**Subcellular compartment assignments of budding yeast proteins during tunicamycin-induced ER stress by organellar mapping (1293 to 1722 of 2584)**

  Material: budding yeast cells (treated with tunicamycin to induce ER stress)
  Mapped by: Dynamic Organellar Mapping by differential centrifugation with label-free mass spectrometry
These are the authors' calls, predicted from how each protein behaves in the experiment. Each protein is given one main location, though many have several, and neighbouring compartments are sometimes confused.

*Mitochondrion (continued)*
Cytochrome c oxidase assembly factor 6 (COA6) [Q3E846]; Hexaprenyl pyrophosphate synthase, mitochondrial (COQ1) [P18900]; Coenzyme Q-binding protein COQ10, mitochondrial (COQ10) [Q08058]; MIOREX complex component 2 (COQ11) [Q05892]; Ubiquinone biosynthesis O-methyltransferase, mitochondrial (COQ3) [P27680]; 2-methoxy-6-polyprenyl-1,4-benzoquinol methylase, mitochondrial (COQ5) [P49017]; Ubiquinone biosynthesis monooxygenase COQ6, mitochondrial (COQ6) [P53318]; Atypical kinase COQ8, mitochondrial (COQ8) [P27697]; Ubiquinone biosynthesis protein COQ9, mitochondrial (COQ9) [Q05779]; Cytochrome b-c1 complex subunit 1, mitochondrial (COR1) [P07256]; Cytochrome c oxidase subunit 12, mitochondrial (COX12) [Q01519]; Cytochrome c oxidase subunit 13, mitochondrial (COX13) [P32799]; Heme A synthase COX15 (COX15) [P40086]; Cytochrome c oxidase subunit 2 (COX2) [P00410]; Cytochrome c oxidase assembly protein COX20, mitochondrial (COX20) [Q04935]; Cytochrome c oxidase subunit 4, mitochondrial (COX4) [P04037]; Cytochrome c oxidase subunit 5A, mitochondrial (COX5A) [P00424].
Cytochrome c oxidase subunit 5B, mitochondrial (COX5B) [P00425]; Cytochrome c oxidase subunit 6, mitochondrial (COX6) [P00427]; Peptidyl-prolyl cis-trans isomerase C, mitochondrial (CPR3) [P25719]; L-lactate dehydrogenase (cytochrome) (CYB2) [P00175]; Cytochrome c isoform 1 (CYC1) [P00044]; Cytochrome c mitochondrial import factor CYC2 (CYC2) [P38909]; Presequence protease, mitochondrial (CYM1) [P32898]; Cytochrome c1, heme protein, mitochondrial (CYT1) [P07143]; Holocytochrome-c1 synthase (CYT2) [Q00873]; Serine--tRNA ligase, mitochondrial (DIA4) [P38705]; Mitochondrial dicarboxylate transporter (DIC1) [Q06143]; D-lactate dehydrogenase [cytochrome] 1, mitochondrial (DLD1) [P32891]; D-2-hydroxyglutarate--pyruvate transhydrogenase DLD2 (DLD2) [P46681]; 3-methyl-2-oxobutanoate hydroxymethyltransferase (ECM31) [P38122]; Small ribosomal subunit protein mS47 (EHD3) [P28817]; Mitochondrial FAD-linked sulfhydryl oxidase ERV1 (ERV1) [P27882]; Enoyl-[acyl-carrier-protein] reductase, mitochondrial (ETR1) [P38071].
Uncharacterized mitochondrial membrane protein FMP10 (FMP10) [P40098]; Protein FMP25, mitochondrial (FMP25) [Q08023]; N-acyl-phosphatidylethanolamine-hydrolyzing phospholipase D, mitochondrial (FMP30) [Q02883]; Protein adenylyltransferase SelO, mitochondrial (FMP40) [Q08968]; Putative redox protein FMP46, mitochondrial (FMP46) [P36141]; Folic acid synthesis protein FOL1 (FOL1) [P53848]; Sideroflexin FSF1 (FSF1) [Q12029]; Fumarate hydratase, mitochondrial (FUM1) [P08417]; Mitofusin FZO1 (FZO1) [P38297]; Aminomethyltransferase, mitochondrial (GCV1) [P48015]; Glycine dehydrogenase (decarboxylating), mitochondrial (GCV2) [P49095]; Glycine cleavage system H protein, mitochondrial (GCV3) [P39726]; Mitochondrial Rho GTPase 1 (GEM1) [P39722]; Genetic interactor of prohibitins 3, mitochondrial (GEP3) [Q08622]; Mitochondrial GTP/GDP carrier protein 1 (GGC1) [P38988]; Hydroxyacylglutathione hydrolase, mitochondrial (GLO4) [Q12320]; Monothiol glutaredoxin-5, mitochondrial (GRX5) [Q02784].
Glycerol-3-phosphate dehydrogenase, mitochondrial (GUT2) [P32191]; 5-aminolevulinate synthase, mitochondrial (HEM1) [P09950]; Protoporphyrinogen oxidase (HEM14) [P40012]; Ferrochelatase, mitochondrial (HEM15) [P16622]; Mitochondrial glycine transporter (HEM25) [Q07534]; Glutamyl-tRNA(Gln) amidotransferase subunit A, mitochondrial (HER2) [Q03557]; 10 kDa heat shock protein, mitochondrial (HSP10) [P38910]; Heat shock protein 60, mitochondrial (HSP60) [P19882]; Heat shock protein 78, mitochondrial (HSP78) [P33416]; Iron-sulfur cluster assembly factor IBA57, mitochondrial (IBA57) [P47158]; Intermediate cleaving peptidase 55 (ICP55) [P40051]; Isocitrate dehydrogenase [NAD] subunit 1, mitochondrial (IDH1) [P28834]; Isocitrate dehydrogenase [NAD] subunit 2, mitochondrial (IDH2) [P28241]; Isocitrate dehydrogenase [NADP], mitochondrial (IDP1) [P21954]; Translation initiation factor IF-2, mitochondrial (IFM1) [P25038]; Threonine dehydratase, mitochondrial (ILV1) [P00927]; Acetolactate synthase catalytic subunit, mitochondrial (ILV2) [P07342].
Dihydroxy-acid dehydratase, mitochondrial (ILV3) [P39522]; Ketol-acid reductoisomerase, mitochondrial (ILV5) [P06168]; Acetolactate synthase small subunit, mitochondrial (ILV6) [P25605]; Large ribosomal subunit protein bL19m (IMG1) [P25626]; Probable alcohol acetyltransferase (IMO32) [P53219]; Protein ISD11 (ISD11) [Q6Q560]; Isoleucine--tRNA ligase, mitochondrial (ISM1) [P48526]; J-type co-chaperone JAC1, mitochondrial (JAC1) [P53193]; 2-oxoglutarate dehydrogenase, mitochondrial (KGD1) [P20967]; Dihydrolipoyllysine-residue succinyltransferase component of 2-oxoglutarate dehydrogenase complex, mitochondrial (KGD2) [P19262]; Dihydrolipoyllysine-residue acetyltransferase component of pyruvate dehydrogenase complex, mitochondrial (LAT1) [P12695]; 2-isopropylmalate synthase 2, mitochondrial (LEU9) [Q12166]; Lipoyl synthase, mitochondrial (LIP5) [P32875]; Dihydrolipoyl dehydrogenase, mitochondrial (LPD1) [P09624]; Succinate--CoA ligase [ADP-forming] subunit alpha, mitochondrial (LSC1) [P53598]; Succinate--CoA ligase [ADP-forming] subunit beta, mitochondrial (LSC2) [P53312]; Homoisocitrate dehydrogenase, mitochondrial (LYS12) [P40495].
Homoaconitase, mitochondrial (LYS4) [P49367]; NAD-dependent malic enzyme, mitochondrial (MAE1) [P36013]; Mitochondrial acidic protein MAM33 (MAM33) [P40513]; Mitochondrial-processing peptidase subunit beta (MAS1) [P10507]; Mitochondrial-processing peptidase subunit alpha (MAS2) [P11914]; ABC1 family protein MCP2 (MCP2) [Q06567]; NADH-cytochrome b5 reductase 2 (MCR1) [P36060]; Malonyl CoA-acyl carrier protein transacylase, mitochondrial (MCT1) [Q12283]; ATP-dependent clpX-like chaperone, mitochondrial (MCX1) [P38323]; Putative mitochondrial cysteine synthase (MCY1) [P53206]; Malate dehydrogenase, mitochondrial (MDH1) [P17505]; DnaJ homolog 1, mitochondrial (MDJ1) [P35191]; ATP-dependent permease MDL1, mitochondrial (MDL1) [P33310]; ATP-dependent permease MDL2, mitochondrial (MDL2) [P33311]; Mitochondrial distribution and morphology protein 10 (MDM10) [P18409]; Mitochondrial distribution and morphology protein 38 (MDM38) [Q08179]; Mitochondrial division protein 1 (MDV1) [P47025].
Elongation factor G, mitochondrial (MEF1) [P25039]; Ribosome-releasing factor 2, mitochondrial (MEF2) [P39677]; GrpE protein homolog, mitochondrial (MGE1) [P38523]; Dynamin-like GTPase MGM1, mitochondrial (MGM1) [P32266]; Mitochondrial genome maintenance protein MGM101 (MGM101) [P32787]; Mitochondrial inner membrane i-AAA protease supercomplex subunit MGR1 (MGR1) [P25573]; Mitochondrial inner membrane i-AAA protease supercomplex subunit MGR3 (MGR3) [Q04472]; Large ribosomal subunit protein mL67 (MHR1) [Q06630]; Mitochondrial intermembrane space import and assembly protein 40 (MIA40) [P36046]; MICOS complex subunit MIC12 (MIC12) [P38341]; MICOS complex subunit MIC19 (MIC19) [P43594]; MICOS subunit MIC26 (MIC26) [P50087]; MICOS complex subunit MIC27 (MIC27) [P50945]; MICOS complex subunit MIC60 (MIC60) [P36112]; Mitochondrial phosphate carrier protein (MIR1) [P23641]; C-1-tetrahydrofolate synthase, mitochondrial (MIS1) [P09440]; Mitochondrial intermembrane space cysteine motif-containing protein MIX23 (MIX23) [P38162].
Protein MMF1, mitochondrial (MMF1) [P40185]; Large ribosomal subunit protein bL12m (MNP1) [P53163]; Mitochondrial peculiar membrane protein 1 (MPM1) [P40364]; ATP-dependent RNA helicase MRH4, mitochondrial (MRH4) [P53166]; rRNA methyltransferase 1, mitochondrial (MRM1) [P25270]; Small ribosomal subunit protein mS43 (MRP1) [P10662]; Small ribosomal subunit protein mS27 (MRP13) [P12686]; Small ribosomal subunit protein uS2m (MRP4) [P32902]; Small ribosomal subunit protein bS1m (MRP51) [Q02950]; Large ribosomal subunit protein bL27m (MRP7) [P12687]; Large ribosomal subunit protein uL1m (MRPL1) [Q04599]; Large ribosomal subunit protein uL15m (MRPL10) [P36520]; Large ribosomal subunit protein uL10m (MRPL11) [P36521]; Large ribosomal subunit protein mL50 (MRPL13) [Q02204]; Large ribosomal subunit protein mL57 (MRPL15) [P36523]; Large ribosomal subunit protein mL46 (MRPL17) [P36528]; Large ribosomal subunit protein uL11m (MRPL19) [P53875].
Large ribosomal subunit protein mL58 (MRPL20) [P22354]; Large ribosomal subunit protein uL22m (MRPL22) [P53881]; Large ribosomal subunit protein bL28m (MRPL24) [P36525]; Large ribosomal subunit protein mL59 (MRPL25) [P23369]; Large ribosomal subunit protein mL44 (MRPL3) [P36516]; Large ribosomal subunit protein mL38 (MRPL35) [Q06678]; Large ribosomal subunit protein uL29m (MRPL4) [P36517]; Large ribosomal subunit protein uL24m (MRPL40) [P36534]; Large ribosomal subunit protein mL53 (MRPL44) [P19956]; Large ribosomal subunit protein bL9m (MRPL50) [P53724]; Large ribosomal subunit protein uL6m (MRPL6) [P32904]; Large ribosomal subunit protein uL5m (MRPL7) [P36519]; Large ribosomal subunit protein bL17m (MRPL8) [P22353]; Large ribosomal subunit protein uL3m (MRPL9) [P31334]; Small ribosomal subunit protein uS17m (MRPS17) [Q03246]; Small ribosomal subunit protein uS15m (MRPS28) [P21771]; Small ribosomal subunit protein mS45 (MRPS35) [P53292].
Small ribosomal subunit protein uS5m (MRPS5) [P33759]; Small ribosomal subunit protein uS8m (MRPS8) [Q03799]; Small ribosomal subunit protein uS9m (MRPS9) [P38120]; Mitochondrial RNA-splicing protein MRS1 (MRS1) [P07266]; MIOREX complex component 1 (MRX1) [P40050]; MIOREX complex component 12 (MRX12) [P47084]; MIOREX complex component 9 (MRX9) [Q07349]; Meiotic sister-chromatid recombination protein 6, mitochondrial (MSC6) [Q08818]; Aspartate--tRNA ligase, mitochondrial (MSD1) [P15179]; Glutamate--tRNA ligase, mitochondrial (MSE1) [P48525]; Phenylalanine--tRNA ligase, mitochondrial (MSF1) [P08425]; DNA mismatch repair protein MSH1, mitochondrial (MSH1) [P25846]; Lysine--tRNA ligase, mitochondrial (MSK1) [P32048]; Methionine--tRNA ligase, mitochondrial (MSM1) [P22438]; Outer mitochondrial transmembrane helix translocase (MSP1) [P28737]; Arginine--tRNA ligase, mitochondrial (MSR1) [P38714]; ATP-dependent RNA helicase MSS116, mitochondrial (MSS116) [P15424].
Protein MSS51, mitochondrial (MSS51) [P32335]; Threonine--tRNA ligase, mitochondrial (MST1) [P07236]; Tryptophan--tRNA ligase, mitochondrial (MSW1) [P04803]; Tyrosine--tRNA ligase, mitochondrial (MSY1) [P48527]; Mitochondrial transcription factor 1 (MTF1) [P14908]; Mitochondrial translation factor 2 (MTF2) [P10849]; Mitochondrial GTPase 1 (MTG1) [Q03151]; Mitochondrial translation optimization protein 1 (MTO1) [P53070]; Peptide methionine sulfoxide reductase 2 (MXR2) [P25566]; Leucine--tRNA ligase, mitochondrial (NAM2) [P11325]; Small ribosomal subunit protein uS4m (NAM9) [P27929]; Putative N-terminal acetyltransferase 2 (NAT2) [P37293]: UniProt gives cytoplasm; Nuclear control of ATPase protein 2 (NCA2) [Q12374]; External NADH-ubiquinone oxidoreductase 1, mitochondrial (NDE1) [P40215]; Rotenone-insensitive NADH-ubiquinone oxidoreductase, mitochondrial (NDI1) [P32340]; Cysteine desulfurase, mitochondrial (NFS1) [P25374]; NifU-like protein, mitochondrial (NFU1) [P32860].
RNA exonuclease NGL1 (NGL1) [Q08213]; NGG1-interacting factor 3 (NIF3) [P53081]; Mitochondrial nuclease (NUC1) [P08466]; Mitochondrial oxaloacetate transport protein (OAC1) [P32332]; Mitochondrial intermediate peptidase (OCT1) [P35999]; Mitochondrial 2-oxodicarboxylate carrier 1 (ODC1) [Q03028]; Mitochondrial 2-oxodicarboxylate carrier 2 (ODC2) [Q99297]; Mitochondrial outer membrane protein OM14 (OM14) [P38325]; Mitochondrial outer membrane protein OM45 (OM45) [P16547]; Mitochondrial metalloendopeptidase OMA1 (OMA1) [P36163]; Methyltransferase OMS1, mitochondrial (OMS1) [Q06668]; Mitochondrial ornithine transporter 1 (ORT1) [Q12375]; Mitochondrial import inner membrane translocase subunit TIM14 (PAM18) [Q07914]; Pyruvate dehydrogenase E1 component subunit alpha, mitochondrial (PDA1) [P16387]; Pyruvate dehydrogenase E1 component subunit beta, mitochondrial (PDB1) [P32473]; Pyruvate dehydrogenase complex protein X component, mitochondrial (PDX1) [P16451]; Small ribosomal subunit protein mS26 (PET123) [P17558].
Putative mitochondrial translation system component PET127 (PET127) [P32606]; Mitochondrial protein PET191 (PET191) [Q02772]; Protein PET54 (PET54) [P10834]; ADP,ATP carrier protein 2 (PET9) [P18239]; Phosphatidylglycerol phospholipase C (PGC1) [Q08959]; Prohibitin-1 (PHB1) [P40961]; Prohibitin-2 (PHB2) [P50085]; Lon protease homolog, mitochondrial (PIM1) [P36775]; [Pyruvate dehydrogenase (acetyl-transferring)] kinase 1, mitochondrial (PKP1) [P40530]; [Pyruvate dehydrogenase (acetyl-transferring)] kinase 2, mitochondrial (PKP2) [P53170]; Pentamidine resistance factor, mitochondrial (PNT1) [P38969]; Non-selective voltage-gated ion channel 1 (POR1) [P04840]; NADH kinase POS5, mitochondrial (POS5) [Q06892]; Inorganic pyrophosphatase, mitochondrial (PPA2) [P28239]; Peroxiredoxin PRX1, mitochondrial (PRX1) [P34227]; Phosphatidylserine decarboxylase proenzyme 1, mitochondrial (PSD1) [P39006]; [Pyruvate dehydrogenase [acetyl-transferring]]-phosphatase 1, mitochondrial (PTC5) [Q12511].
[Pyruvate dehydrogenase [acetyl-transferring]]-phosphatase 2, mitochondrial (PTC6) [P25646]; Peptidyl-tRNA hydrolase 2 (PTH2) [P34222]: UniProt gives cytoplasm; Delta-1-pyrroline-5-carboxylate dehydrogenase, mitochondrial (PUT2) [P07275]; Cytochrome b-c1 complex subunit 2, mitochondrial (QCR2) [P07257]; Cytochrome b-c1 complex subunit 6, mitochondrial (QCR6) [P00127]; Cytochrome b-c1 complex subunit 7, mitochondrial (QCR7) [P00128]; Cytochrome b-c1 complex subunit 8, mitochondrial (QCR8) [P08525]; Respiratory supercomplex factor 2, mitochondrial (RCF2) [P53721]; Thiosulfate:glutathione sulfurtransferase (RDL1) [Q12305]; Thiosulfate sulfurtransferase RDL2, mitochondrial (RDL2) [Q08742]; Oligoribonuclease, mitochondrial (REX2) [P54964]; Single-stranded DNA-binding protein RIM1, mitochondrial (RIM1) [P32445]; Mitochondrial pyrimidine nucleotide transporter RIM2 (RIM2) [P38127]; Cytochrome b-c1 complex subunit Rieske, mitochondrial (RIP1) [P08067]; RNA-binding protein RMD9, mitochondrial (RMD9) [P53140]; Large ribosomal subunit protein uL2m (RML2) [P32611]; Ribonuclease P protein component, mitochondrial (RPM2) [Q02773].
Ribosome-recycling factor, mitochondrial (RRF1) [P38771]; Ribosome assembly protein RSM22, mitochondrial (RSM22) [P36056]; Small ribosomal subunit protein mS29 (RSM23) [Q01163]; Small ribosomal subunit protein mS35 (RSM24) [Q03976]; Small ribosomal subunit protein mS23 (RSM25) [P40496]; Small ribosomal subunit protein mS46 (RSM28) [Q03430]; Small ribosomal subunit protein uS7m (RSM7) [P47150]; Truncated non-functional calcium-binding mitochondrial carrier SAL1-1 (SAL1) [D6W196]; Sorting assembly machinery 35 kDa subunit (SAM35) [P14693]; Sorting assembly machinery 37 kDa subunit (SAM37) [P50110]; Sorting assembly machinery 50 kDa subunit (SAM50) [P53969]; Protein SCM4 (SCM4) [P32564]: UniProt gives membrane; Protein SCO1, mitochondrial (SCO1) [P23833]; Succinate dehydrogenase [ubiquinone] flavoprotein subunit, mitochondrial (SDH1) [Q00711]; Succinate dehydrogenase [ubiquinone] iron-sulfur subunit, mitochondrial (SDH2) [P21801]; Succinate dehydrogenase [ubiquinone] cytochrome b small subunit, mitochondrial (SDH4) [P37298]; Succinate dehydrogenase assembly factor 2, mitochondrial (SDH5) [Q08230].
Succinate dehydrogenase assembly factor 4, mitochondrial (SDH8) [P38345]; Serine hydroxymethyltransferase, mitochondrial (SHM1) [P37292]; Cytochrome oxidase assembly protein SHY1 (SHY1) [P53266]; Asparagine--tRNA ligase, mitochondrial (SLM5) [P25345]; Sigma-like sequence protein 1, mitochondrial (SLS1) [P42900]; Superoxide dismutase [Mn], mitochondrial (SOD2) [P00447]; Import motor subunit, mitochondrial (SSC1) [P0CS90]; Iron-sulfur cluster biogenesis chaperone, mitochondrial (SSQ1) [Q05931]; ATP-dependent RNA helicase SUV3, mitochondrial (SUV3) [P32580]; NADPH-dependent diflavin oxidoreductase 1 (TAH18) [Q12181]; Tafazzin (TAZ1) [Q06510]; tRNA threonylcarbamoyladenosine dehydratase 1 (TCD1) [P38756]; tRNA threonylcarbamoyladenosine dehydratase 2 (TCD2) [P36101]; Mitochondrial chaperone TCM62 (TCM62) [P38228]; Mitochondrial import inner membrane translocase subunit TIM10 (TIM10) [P87108]; ATP synthase subunit e, mitochondrial (TIM11) [P81449]; Mitochondrial import inner membrane translocase subunit TIM13 (TIM13) [P53299].
Mitochondrial import inner membrane translocase subunit TIM23 (TIM23) [P32897]; Mitochondrial import inner membrane translocase subunit TIM44 (TIM44) [Q01852]; Mitochondrial import inner membrane translocase subunit TIM50 (TIM50) [Q02776]; Mitochondrial import inner membrane translocase subunit TIM54 (TIM54) [P47045]; Mitochondrial import inner membrane translocase subunit TIM8 (TIM8) [P57744]; Mitochondrial import inner membrane translocase subunit TIM9 (TIM9) [O74700]; Mitochondrial import receptor subunit TOM20 (TOM20) [P35180]; Mitochondrial import receptor subunit TOM22 (TOM22) [P49334]; Mitochondrial import receptor subunit TOM40 (TOM40) [P23644]; Mitochondrial import receptor subunit TOM70 (TOM70) [P07213]; Protein TOM71 (TOM71) [P38825]; Thioredoxin-3, mitochondrial (TRX3) [P25372]; Elongation factor Tu, mitochondrial (TUF1) [P02992]; Mitochondrial fusion and transport protein UGO1 (UGO1) [Q03327]; rRNA-processing protein UTP23 (UTP23) [Q12339]; Small ribosomal subunit protein uS3m (VAR1) [P02381]; Uncharacterized ABC transporter ATP-binding protein YDR061W (YDR061W) [Q12298].
Mitochondrial nicotinamide adenine dinucleotide transporter 2 (YEA6) [P39953]; Uncharacterized mitochondrial carrier YFR045W (YFR045W) [P43617]; Citrate/oxoglutarate carrier protein (YHM2) [Q04013]; Uncharacterized protein YIL002W-A (YIL002W-A) [Q3E7Z5]; LETM1 domain-containing protein YLH47, mitochondrial (YLH47) [Q06493]; Mitochondrial glycine transporter YMC1 (YMC1) [P32331]; Mitochondrial inner membrane i-AAA protease supercomplex subunit YME1 (YME1) [P32795]; Mitochondrial escape protein 2 (YME2) [P32843]; Large ribosomal subunit protein uL4m (YML6) [P51998]; Uncharacterized protein YMR130W (YMR130W) [Q04223]; Uncharacterized protein YNR040W (YNR040W) [P53736]; Uncharacterized protein YOR020W-A (YOR020W-A) [Q3E824]; Probable phospholipase YOR022C, mitochondrial (YOR022C) [Q12204]; UPF0744 protein YSC83 (YSC83) [P32792]; Mitochondrial inner membrane m-AAA protease component YTA12 (YTA12) [P40341]; Mitochondrial protein import protein ZIM17 (ZIM17) [P42844].

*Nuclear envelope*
Probable ERAD-associated E3 ubiquitin-protein ligase ASI1 (ASI3) [P53983]; Nucleoporin ASM4 (ASM4) [Q05166]; Cell division control protein 31 (CDC31) [P06704]; Chaotic nuclear migration protein 67 (CNM67) [P53865]: UniProt gives cytoplasm and cytoskeleton; CDC5 pindle pole body anchor protein 1 (CSA1) [Q06616]; Importin alpha re-exporter (CSE1) [P33307]; mRNA export factor GLE2 (GLE2) [P40066]; Inner nuclear membrane protein HEH2 (HEH2) [Q03281]; Protein MLP1 (MLP1) [Q02455]; Protein MLP2 (MLP2) [P40457]; Spindle pole body assembly component MPS3 (MPS3) [P47069]; Nucleoporin NDC1 (NDC1) [P32500]; Nucleoporin NIC96 (NIC96) [P34077]; Protein NSG1 (NSG1) [P38837]: UniProt gives endoplasmic reticulum; Nucleoporin NSP1 (NSP1) [P14907]; Nuclear transport factor 2 (NTF2) [P33331]: UniProt gives cytoplasm.
Protein NUD1 (NUD1) [P32336]; Nucleoporin NUP1 (NUP1) [P20676]; Nucleoporin NUP100/NSP100 (NUP100) [Q02629]; Nucleoporin NUP116/NSP116 (NUP116) [Q02630]; Nucleoporin NUP120 (NUP120) [P35729]; Nucleoporin NUP133 (NUP133) [P36161]; Nucleoporin NUP145 (NUP145) [P49687]; Nucleoporin NUP157 (NUP157) [P40064]; Nucleoporin NUP159 (NUP159) [P40477]; Nucleoporin NUP170 (NUP170) [P38181]; Nucleoporin NUP188 (NUP188) [P52593]; Nucleoporin NUP192 (NUP192) [P47054]; Nucleoporin NUP2 (NUP2) [P32499]; Nucleoporin NUP49/NSP49 (NUP49) [Q02199]; Nucleoporin NUP53 (NUP53) [Q03790]; Nucleoporin NUP57 (NUP57) [P48837].
Nucleoporin NUP60 (NUP60) [P39705]; Nucleoporin NUP82 (NUP82) [P40368]; Nucleoporin NUP84 (NUP84) [P52891]; Nucleoporin NUP85 (NUP85) [P46673]; Nuclear rim protein 1 (NUR1) [Q12066]; Nucleoporin POM152 (POM152) [P39685]; Nucleoporin POM34 (POM34) [Q12445]; Spindle pole body component 110 (SPC110) [P32380]; Spindle pole component 29 (SPC29) [P33419]; Spindle pole body component SPC42 (SPC42) [P36094]; Inner nuclear membrane protein SRC1 (SRC1) [Q03707]; Ubiquitin-like-specific protease 1 (ULP1) [Q02724]; Probable intramembrane protease YKL100C (YKL100C) [P34248]: UniProt gives membrane and endoplasmic reticulum.

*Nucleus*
mRNA cap guanine-N(7) methyltransferase (ABD1) [P32783]; ARS-binding factor 1 (ABF1) [P14164]; Assembly chaperone of RPL4 (ACL4) [Q03771]; Acetyl-coenzyme A synthetase 2 (ACS2) [P52910]; SAGA complex subunit ADA2 (ADA2) [Q02336]; J domain-containing protein APJ1 (APJ1) [P53940]; Apurinic-apyrimidinic endonuclease 1 (APN1) [P22936]; Actin-related protein 5 (ARP5) [P53946]; Actin-related protein 7 (ARP7) [Q12406].
Actin-like protein ARP8 (ARP8) [Q12386]; Actin-like protein ARP9 (ARP9) [Q05123]; Probable metalloprotease ARX1 (ARX1) [Q03862]; Histone chaperone ASF1 (ASF1) [P32447]; Activator of stress genes 1 (ASG1) [P40467]; Protein BCP1 (BCP1) [Q06338]; Bromodomain-containing factor 1 (BDF1) [P35817]; Bromodomain-containing factor 2 (BDF2) [Q07442]; Protein BFR2 (BFR2) [Q06631].
Nuclear fusion protein BIK1 (BIK1) [P11709]: UniProt gives cytoplasm and cytoskeleton; Protein BIM1 (BIM1) [P40013]: UniProt gives cytoplasm and cytoskeleton; Proteasome activator BLM10 (BLM10) [P43583]; Ribosome biogenesis protein BMS1 (BMS1) [Q08965]; E3 ubiquitin-protein ligase BRE1 (BRE1) [Q07457]; Condensin complex subunit 2 (BRN1) [P38170]; Pre-mRNA-splicing factor BRR1 (BRR1) [Q99177]; Pre-mRNA-splicing helicase BRR2 (BRR2) [P32639]; Ribosome biogenesis protein BRX1 (BRX1) [Q08235].
Bud site selection protein 22 (BUD22) [Q04347]; 18S rRNA (guanine(1575)-N(7))-methyltransferase (BUD23) [P25627]; Protein BUR2 (BUR2) [Q05949]; Chromatin assembly factor 1 subunit B (CAC2) [Q04199]; CCR4-NOT transcriptional complex subunit CAF120 (CAF120) [P53836]; Centromere-binding protein 1 (CBF1) [P17106]; Centromere DNA-binding protein complex CBF3 subunit A (CBF2) [P32504]; H/ACA ribonucleoprotein complex subunit CBF5 (CBF5) [P33322]; Cyclin CCL1 (CCL1) [P37366].
Tyrosine-protein phosphatase CDC14 (CDC14) [Q00684]; Cell division control protein 53 (CDC53) [Q12018]; Cell division control protein 73 (CDC73) [Q06697]; mRNA-capping enzyme subunit alpha (CEG1) [Q01159]; mRNA-capping enzyme subunit beta (CET1) [O13297]; Protein CFT1 (CFT1) [Q06632]; Cleavage factor two protein 2 (CFT2) [Q12102]; EKC/KEOPS complex subunit CGI121 (CGI121) [Q03705]; Chromo domain-containing protein 1 (CHD1) [P32657].
Proteasome-interacting protein CIC1 (CIC1) [P38779]; Casein kinase II subunit alpha (CKA1) [P15790]; Casein kinase II subunit beta (CKB1) [P43639]; Casein kinase II subunit beta' (CKB2) [P38930]; Cyclin-dependent kinases regulatory subunit (CKS1) [P20486]; mRNA cleavage and polyadenylation factor CLP1 (CLP1) [Q08685]; Protein CMS1 (CMS1) [Q07897]; Exportin-1 (CRM1) [P30822]; Cruciform DNA-recognizing protein 1 (CRP1) [P38845].
Mediator of RNA polymerase II transcription subunit 9 (CSE2) [P33308]; Exosome complex component CSL4 (CSL4) [P53859]; Cop9 signalosome complex subunit 12 (CSN12) [P47130]; ATF/CREB activator 2 (CST6) [P40535]; Chromosome transmission fidelity protein 18 (CTF18) [P49956]; DNA polymerase alpha-binding protein (CTF4) [Q01454]; CTD kinase subunit alpha (CTK1) [Q03957]; RNA polymerase-associated protein CTR9 (CTR9) [P89105]; Cold sensitive U2 snRNA suppressor 1 (CUS1) [Q02554].
General transcriptional corepressor CYC8 (CYC8) [P14922]; ATP-dependent RNA helicase DBP10 (DBP10) [Q12389]; ATP-dependent RNA helicase DBP2 (DBP2) [P24783]; ATP-dependent RNA helicase DBP3 (DBP3) [P20447]; ATP-dependent RNA helicase DBP5 (DBP5) [P20449]; ATP-dependent RNA helicase DBP6 (DBP6) [P53734]; ATP-dependent RNA helicase DBP7 (DBP7) [P36120]; ATP-dependent RNA helicase DBP8 (DBP8) [P38719]; ATP-dependent RNA helicase DBP9 (DBP9) [Q06218].
Transcriptional regulatory protein DEP1 (DEP1) [P31385]; Probable ATP-dependent RNA helicase DHR2 (DHR2) [P36009]; Down-regulator of invasive growth 1 (DIG1) [Q03063]; Dimethyladenosine transferase (DIM1) [P41819]; U3 small nucleolar RNA-associated protein 12 (DIP2) [Q12220]; Exosome complex exonuclease DIS3 (DIS3) [Q08162]; Peroxiredoxin DOT5 (DOT5) [P40553]; DNA polymerase epsilon subunit B (DPB2) [P24482].